# Affected frontal versus unaffected occipital scalp in frontal fibrosing alopecia: positive-mode LC-MS metabolomics

Frontal fibrosing alopecia is a scarring hair loss in which a lymphocytic infiltrate around the upper hair follicle destroys follicles and replaces them with fibrous tissue, typically along the frontal hairline of postmenopausal women. Each patient gave one biopsy from the affected frontal scalp and one from the clinically unaffected occipital scalp. The extracts were compared by positive-mode liquid chromatography–mass spectrometry.

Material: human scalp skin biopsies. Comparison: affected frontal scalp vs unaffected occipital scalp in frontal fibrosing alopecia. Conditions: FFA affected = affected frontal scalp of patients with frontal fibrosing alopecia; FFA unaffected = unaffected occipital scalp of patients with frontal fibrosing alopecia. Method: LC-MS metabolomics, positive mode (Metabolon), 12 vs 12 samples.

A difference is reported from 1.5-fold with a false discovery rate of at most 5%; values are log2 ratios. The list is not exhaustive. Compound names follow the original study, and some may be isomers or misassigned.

Of 114 compounds tested, none was higher and 3 lower in “FFA affected” than in “FFA unaffected”.

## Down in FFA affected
Compound,Log2 ratio,Same direction in
2-Methylbutyroylcarnitine,-0.7,11/12
CAR 5:1,-0.6,12/12
CAR 4:0,-0.6,12/12

All three lower compounds are short-chain acylcarnitines. 2-Methylbutyroylcarnitine is an intermediate of isoleucine breakdown. The C5:1 carnitine is likely tiglylcarnitine, also from isoleucine, or 3-methylcrotonylcarnitine from leucine. The C4:0 carnitine can arise from valine catabolism (isobutyryl) or from fatty acid oxidation (butyryl). Frontal and occipital scalp differ anatomically, and scarred skin has lost follicles. The change may therefore partly reflect altered tissue composition rather than follicle metabolism alone.